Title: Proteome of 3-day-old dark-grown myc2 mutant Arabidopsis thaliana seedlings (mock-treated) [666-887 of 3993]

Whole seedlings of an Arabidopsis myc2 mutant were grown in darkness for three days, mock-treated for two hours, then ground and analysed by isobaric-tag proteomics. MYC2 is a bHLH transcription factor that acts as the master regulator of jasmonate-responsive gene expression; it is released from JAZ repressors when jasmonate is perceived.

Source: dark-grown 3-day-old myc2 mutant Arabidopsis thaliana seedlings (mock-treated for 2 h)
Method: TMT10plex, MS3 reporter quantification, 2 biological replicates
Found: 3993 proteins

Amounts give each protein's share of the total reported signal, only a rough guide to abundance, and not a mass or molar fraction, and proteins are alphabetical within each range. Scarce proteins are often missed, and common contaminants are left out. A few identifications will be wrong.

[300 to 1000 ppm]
4CL1 – 4-coumarate--CoA ligase 1 [Q42524]
ABCB19 – ABC transporter B family member 19 [Q9LJX0]
ABCE2 – ABC transporter E family member 2 [Q8LPJ4]
ACA1 – Calcium-transporting ATPase 1 [Q37145]
ACA8 – Calcium-transporting ATPase 8, plasma membrane-type [Q9LF79]
ACCT2 – Acetyl-CoA acetyltransferase 2 [Q8S4Y1]
ACR12 – ACT domain-containing protein ACR12 [Q9LZ23]
ACX4 – Acyl-coenzyme A oxidase 4, peroxisomal [Q96329]
AHA1 – ATPase 1, plasma membrane-type [P20649]
ALDH10A8 – Aminoaldehyde dehydrogenase ALDH10A8, chloroplastic [Q9S795]
ALDH6B2 – Methylmalonate-semialdehyde dehydrogenase [acylating], mitochondrial [Q0WM29]
ARD3 – Acireductone dioxygenase 3 [Q8W108]
ASNAP2 – Alpha-soluble NSF attachment protein 2 [Q9SPE6]
At1g07645 – dessication-induced 1VOC superfamily protein [AT1G07645]
At1g14810 – semialdehyde dehydrogenase family protein [AT1G14810]
At1g22410 – Class-II DAHP synthetase family protein [AT1G22410]
At1g27090 – glycine-rich protein [AT1G27090]
AT1G67350 – unknown protein
At1g70730 – Probable phosphoglucomutase, cytoplasmic 2 [Q9SGC1]
At1g76200 – NADH dehydrogenase [ubiquinone] 1 beta subcomplex subunit 2 [Q8LDK3]
At2g30930 – unknown protein [AT2G30930]
At2g33210 – Chaperonin CPN60-like 1, mitochondrial [Q8L7B5]
At2g34300 – Probable methyltransferase PMT25 [Q0WT31]
AT3G02200 – Proteasome component (PCI) domain protein
At3g03100 – Probable NADH dehydrogenase [ubiquinone] 1 alpha subcomplex subunit 12 [Q9M9M9]
AT3G11930 – Adenine nucleotide alpha hydrolases-like superfamily protein
At3g13860 – Chaperonin CPN60-like 2, mitochondrial [Q93ZM7]
At3g15260 – Probable protein phosphatase 2C 39 [Q9LDA7]
At3g24170 – Glutathione reductase, cytosolic [P48641]
AT3G28300.1 – Protein of unknown function (DUF677)
At3g55800 – Sedoheptulose-1,7-bisphosphatase, chloroplastic [P46283]
At4g13615 – At4g13612 [AT4G13615]
At4g29270 – HAD superfamily, subfamily IIIB acid phosphatase [AT4G29270]
At4g32390 – Probable sugar phosphate/phosphate translocator At4g32390 [Q9SUV2]
At4g36700 – Vicilin-like seed storage protein At4g36700 [F4JQG6]
AT4G39150 – DNAJ heat shock N-terminal domain-containing protein
At4g39280 – Phenylalanine--tRNA ligase alpha subunit, cytoplasmic [Q9T034]
At5g12950 – Putative glycosyl hydrolase of unknown function (DUF1680) [AT5G12950]
AT5G17530 – phosphoglucosamine mutase family protein
AT5G17710.1 – Co-chaperone GrpE family protein
At5g47030 – ATP synthase subunit delta', mitochondrial [Q96252]
At5g61510 – GroES-like zinc-binding alcohol dehydrogenase family protein [AT5G61510]
ATX1 – Copper transport protein ATX1 [Q94BT9]
BETAB-AD – Beta-adaptin-like protein B [Q9SUS3]
BTF3 – Basic transcription factor 3 [Q9SMW7]
BXL4 – Beta-D-xylosidase 4 [Q9FLG1]
CAD1 – Probable cinnamyl alcohol dehydrogenase 1 [Q9CAI3]
CARB – Carbamoyl phosphate synthase arginine-specific large chain, chloroplastic [Q42601]
CBF5 – H/ACA ribonucleoprotein complex subunit 4 [Q9LD90]
CCH – Copper transport protein CCH [O82089]
CER2 – Protein ECERIFERUM 2 [Q39048]
CIB22 – NADH dehydrogenase [ubiquinone] 1 beta subcomplex subunit 9 [Q945M1]
CIP1 – COP1-interactive protein 1 [F4JZY1]
CLPP3 – ATP-dependent Clp protease proteolytic subunit 3, chloroplastic [Q9SXJ6]
CLPR1 – ATP-dependent Clp protease proteolytic subunit-related protein 1, chloroplastic [Q9XJ35]
CPK3 – Calcium-dependent protein kinase 3 [Q42479]
CPN10-2 – 10 kDa chaperonin 2, chloroplastic [O80504]
CuAOzeta – Amine oxidase [copper-containing] zeta, peroxisomal [Q8L866]
CYN – Cyanate hydratase [O22683]
DEK4 – DEK domain-containing chromatin-associated protein 4 [F4K4Y5]
DGR2 – Protein DUF642 L-GALACTONO-1,4-LACTONE-RESPONSIVE GENE 2 [Q94F20]
DHAR1 – Glutathione S-transferase DHAR1, mitochondrial [Q9FWR4]
DSK2B – Ubiquitin domain-containing protein DSK2b [Q9SII8]
EIF4B2 – Eukaryotic translation initiation factor 4B2 [Q9SAD7]
EIF4G – Eukaryotic translation initiation factor 4G [Q76E23]
ENO1 – Enolase 1, chloroplastic [Q9C9C4]
ENODL17 – Early nodulin-like protein 17 [Q39131]
ERD10 – Dehydrin ERD10 [P42759]
ERD3 – Probable methyltransferase PMT21 [Q94II3]
FAX3 – Protein FATTY ACID EXPORT 3, chloroplastic [Q9ZVH7]
FLA8 – Fasciclin-like arabinogalactan protein 8 [O22126]
GEP – Probable glutamyl endopeptidase, chloroplastic [Q8VZF3]
GLN1-1 – Glutamine synthetase cytosolic isozyme 1-1 [Q56WN1]
GRF8 – 14-3-3-like protein G-BOX factor 14 kappa [P48348]
GSTF2/GSTF3 – Glutathione S-transferase F2 [P46422]
GSTF9 – Glutathione S-transferase F9 [O80852]
HLB1 – Protein HLB1 [Q9FHY8]
HO1 – Heme oxygenase 1, chloroplastic [O48782]
HSP70-3 – Heat shock 70 kDa protein 3 [O65719]
HSP70-4 – Heat shock 70 kDa protein 4 [Q9LHA8]
HSP90-1 – Heat shock protein 90-1 [P27323]
HSP90-6 – Heat shock protein 90-6, mitochondrial [F4JFN3]
HTR4/At1g75600/At1g13370 – Histone H3.3 [P59169]
IPP2 – Isopentenyl-diphosphate Delta-isomerase II, chloroplastic [Q42553]
KAT1 – 3-ketoacyl-CoA thiolase 1, peroxisomal [Q8LF48]
KPNB1 – Importin subunit beta-1 [Q9FJD4]
LACS4 – Long chain acyl-CoA synthetase 4 [Q9T0A0]
LACS6 – Long chain acyl-CoA synthetase 6, peroxisomal [Q8LPS1]
LPD2 – Dihydrolipoyl dehydrogenase 2, chloroplastic [F4JLP5]
MBF1B – Multiprotein-bridging factor 1b [Q9LXT3]
NAP1;1 – Nucleosome assembly protein 1;1 [Q9SZI2]
NAP1;2 – Nucleosome assembly protein 1;2 [Q9ZUP3]
NTF2 – Nuclear transport factor 2 [Q9FME2]
NTF2B – Nuclear transport factor 2B [Q9C7F5]
OEP162 – Outer envelope pore protein 16-2, chloroplastic [Q0WMZ5]
P4H5 – Prolyl 4-hydroxylase 5 [Q24JN5]
PAA1 – Proteasome subunit alpha type-6-A [O81146]
PAL1 – Phenylalanine ammonia-lyase 1 [P35510]
PBD1 – Proteasome subunit beta type-2-A [O23714]
PDH2 – Pyruvate dehydrogenase E1 component subunit beta-1, mitochondrial [Q38799]
PDX13 – Pyridoxal 5'-phosphate synthase subunit PDX1.3 [Q8L940]
PER45 – Peroxidase 45 [Q96522]
PEX11E – Peroxisomal membrane protein 11E [Q84JW1]
PHB3 – Prohibitin-3, mitochondrial [O04331]
PIP1-2 – Aquaporin PIP1-2 [Q06611]
PRS4 – Ribose-phosphate pyrophosphokinase 4 [Q680A5]
PURA – Adenylosuccinate synthetase, chloroplastic [Q96529]
PVA11 – Vesicle-associated protein 1-1 [Q8VZ95]
PXM16 – Insulin-degrading enzyme-like 1, peroxisomal [O22941]
RABA1B – Ras-related protein RABA1b [Q39222]
RABA4B – Ras-related protein RABA4b [Q9SMQ6]
RAE1 – Protein RAE1 [Q38942]
REC1 – Protein REDUCED CHLOROPLAST COVERAGE 1 [F4HS99]
RFNR1 – Ferredoxin--NADP reductase, root isozyme 1, chloroplastic [Q9M0V6]
RGGB – RGG repeats nuclear RNA binding protein B [O23593]
RPL15 – Large ribosomal subunit protein uL15c [P25873]
RPL18 – Large ribosomal subunit protein uL18c [Q9SX68]
RPL18C – Large ribosomal subunit protein eL18x [Q940B0]
RPL30C/RPL30A – Large ribosomal subunit protein eL30x [Q9LSA3]
RPL35A – Large ribosomal subunit protein uL29z [Q9SF53]
RPL4 – Large ribosomal subunit protein uL4c [O50061]
RPN5A – 26S proteasome non-ATPase regulatory subunit 12 homolog A [Q9FIB6]
RPN9B – 26S proteasome non-ATPase regulatory subunit 13 homolog B [Q8GYA6]
RPS21B – Small ribosomal subunit protein eS21z [Q9M337]
RPT6A/RPT6B – 26S proteasome regulatory subunit 8 homolog A [Q9C5U3]
SBT1.7 – Subtilisin-like protease SBT1.7 [O65351]
SDH2-2 – Succinate dehydrogenase [ubiquinone] iron-sulfur subunit 2, mitochondrial [Q8LB02]
SEC10a – Exocyst complex component SEC10a [X5JA13]
SEC24B – Protein transport protein SEC24 B [Q9M291]
SIR – Assimilatory sulfite reductase (ferredoxin), chloroplastic [Q9LZ66]
SKP1A – SKP1-like protein 1A [Q39255]
SMT2 – 24-methylenesterol C-methyltransferase 2 [Q39227]
SOX – Sulfite oxidase [Q9S850]
SYP132 – Syntaxin-132 [Q8VZU2]
SYP22 – Syntaxin-22 [P93654]
TIF3D1 – Eukaryotic translation initiation factor 3 subunit D [P56820]
TIM17-2 – Mitochondrial import inner membrane translocase subunit TIM17-2 [Q9SP35]
TIP3-1 – Aquaporin TIP3-1 [P26587]
TKL-2 – Transketolase-2, chloroplastic [F4IW47]
TMN8 – Transmembrane 9 superfamily member 8 [F4KIB2]
TOM7-1 – Mitochondrial import receptor subunit TOM7-1 [Q9ASY8]
TRXM2 – Thioredoxin M2, chloroplastic [Q9SEU8]
TS1 – Threonine synthase 1, chloroplastic [Q9S7B5]
TUBB1 – Tubulin beta-1 chain [P12411]
UBC36 – Ubiquitin-conjugating enzyme E2 36 [Q9FZ48]
UPL2 – E3 ubiquitin-protein ligase UPL2 [Q8H0T4]
UXS4 – UDP-glucuronic acid decarboxylase 4 [Q8S8T4]
VDAC3 – Mitochondrial outer membrane protein porin 3 [Q9SMX3]
VHA-a3 – V-type proton ATPase subunit a3 [Q8W4S4]
VHA-d1/VHA-d2 – V-type proton ATPase subunit d1 [Q9LJI5]
VPS29 – Vacuolar protein sorting-associated protein 29 [Q9STT2]
YKT61 – VAMP-like protein YKT61 [Q9ZRD6]

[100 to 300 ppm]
4CLL7 – 4-coumarate--CoA ligase-like 7 [Q9M0X9]
AGT2 – Alanine--glyoxylate aminotransferase 2 homolog 1, mitochondrial [Q940M2]
AT1G18270 – ketose-bisphosphate aldolase class-II family protein
At1g24360 – 3-oxoacyl-[acyl-carrier-protein] reductase, chloroplastic [P33207]
At1g74260 – Probable phosphoribosylformylglycinamidine synthase, chloroplastic/mitochondrial [Q9M8D3]
At2g03510 – SPFH/Band 7/PHB domain-containing membrane-associated protein family [AT2G03510]
AT2G04520 – Nucleic acid-binding, OB-fold-like protein
AT2G25160.1 – cytochrome P450, family 82, subfamily F, polypeptide 1
At3g07660 – Kinase-related protein of unknown function (DUF1296) [AT3G07660]
At3g15020 – Malate dehydrogenase 2, mitochondrial [Q9LKA3]
At3g45310 – Thiol protease aleurain-like [Q8RWQ9]
At4g02290 – Endoglucanase 17 [O81416]
At4g27585 – SPFH/Band 7/PHB domain-containing membrane-associated protein family [AT4G27585]
AT4G29520.1 – LOCATED IN: endoplasmic reticulum, plasma membrane
AT4G39680 – SAP domain-containing protein
At5g27670 – Probable histone H2A.5 [Q94F49]
At5g42570 – B-cell receptor-associated 31-like [AT5G42570]
BRO1 – Vacuolar-sorting protein BRO1 [F4HXZ1]
BRR2A – DExH-box ATP-dependent RNA helicase DExH12 [Q9SYP1]
BTR1 – Protein BTR1 [Q9LZ82]
CAT1 – Catalase-1 [Q96528]
CB5-A – Cytochrome b5 isoform A [Q9FDW8]
CBR1 – NADH--cytochrome b5 reductase 1 [Q9ZNT1]
CBR2 – NADH-cytochrome b5 reductase-like protein [P83291]
ChlADR1 – NADPH-dependent aldehyde reductase 1, chloroplastic [Q9FZ42]
CSP1 – Cold shock protein 1 [O65639]
DAPF – Diaminopimelate epimerase, chloroplastic [Q9LFG2]
DEGP2 – Protease Do-like 2, chloroplastic [O82261]
DHAR2 – Glutathione S-transferase DHAR2 [Q9FRL8]
ENODL19 – Early nodulin-like protein 19 [Q9STZ8]
FKBP15-2 – Peptidyl-prolyl cis-trans isomerase FKBP15-2 [Q38936]
G6PD5 – Glucose-6-phosphate 1-dehydrogenase 5, cytoplasmic [Q9LK23]
GAPA1 – Glyceraldehyde-3-phosphate dehydrogenase GAPA1, chloroplastic [P25856]
GATB – Glutamyl-tRNA(Gln) amidotransferase subunit B, chloroplastic/mitochondrial [Q9FV81]
GSNAP – Gamma-soluble NSF attachment protein [Q9SPE5]
HDT3 – Histone deacetylase HDT3 [Q9LZR5]
HIPL1 – HIPL1 protein [Q9SSG3]
ILA – Protein ILITYHIA [F4I893]
IMDH3/IMDH1 – 3-isopropylmalate dehydrogenase 3, chloroplastic [Q9SA14]
JAL36 – Jacalin-related lectin 36 [Q9LIF8]
KLCR1 – Protein KINESIN LIGHT CHAIN-RELATED 1 [O81629]
MSBP2 – Membrane steroid-binding protein 2 [Q9M2Z4]
NADP-ME2/NADP-ME3 – NADP-dependent malic enzyme 2 [Q9LYG3]
OASB – Cysteine synthase, chloroplastic/chromoplastic [P47999]
OL3 – Oleosin 14.9 kDa [Q43284]
PAE7 – Pectin acetylesterase 7 [Q940J8]
PATL3 – Patellin-3 [Q56Z59]
PDIL2-3 – Protein disulfide-isomerase 2-3 [O48773]
PER32 – Peroxidase 32 [Q9LHB9]
PRXIIF – Peroxiredoxin-2F, mitochondrial [Q9M7T0]
PUMP1 – Mitochondrial uncoupling protein 1 [O81845]
RABA4A – Ras-related protein RABA4a [Q9FJN8]
RABG3E – Ras-related protein RABG3e [Q9XI98]
RANBP1B – Ran-binding protein 1 homolog b [Q8RWG8]
RD21B – Probable cysteine protease RD21B [Q9FMH8]
RPL13AA – Large ribosomal subunit protein uL13z [Q9SFU1]
RPL28C – Large ribosomal subunit protein eL28y [Q9M0E2]
RPS20B – Small ribosomal subunit protein uS10y [Q9STY6]
RPS7A – Small ribosomal subunit protein eS7z [Q9C514]
RTNLB1 – Reticulon-like protein B1 [Q9SUR3]
SCAMP3 – Secretory carrier-associated membrane protein 3 [Q9M5P2]
SCPL29 – Serine carboxypeptidase-like 29 [Q949Q7]
SQD1 – UDP-sulfoquinovose synthase, chloroplastic [O48917]
TMN3 – Transmembrane 9 superfamily member 3 [Q9ZPS7]
TOC75-3 – Protein TOC75-3, chloroplastic [Q9STE8]
TOM20-3 – Mitochondrial import receptor subunit TOM20-3 [P82874]
UBP6 – Ubiquitin carboxyl-terminal hydrolase 6 [Q949Y0]
UGD2 – UDP-glucose 6-dehydrogenase 2 [Q9LIA8]
UPL3 – E3 ubiquitin-protein ligase UPL3 [Q6WWW4]
XTH19 – Xyloglucan endotransglucosylase/hydrolase protein 19 [Q9M0D1]